rhoca (Ras homolog family member Ca), Danio rerio [Q7T399]

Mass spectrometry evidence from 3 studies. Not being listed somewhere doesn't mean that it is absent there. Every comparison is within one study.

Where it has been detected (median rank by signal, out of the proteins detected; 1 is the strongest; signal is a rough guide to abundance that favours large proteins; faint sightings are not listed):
• PAC2 cells	#980 of 6400 (1 study)
• ventricle	#1600 of 5000 (1 study)
• atrium	#2000 of 5300 (1 study)
• embryo	#2100 of 3800 (1 study)

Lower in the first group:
• day 28 (late stationary phase) vs day 4 (early exponential phase), in zebrafish PAC2 embryonic cell line cultured cells: 2.2× (n=3)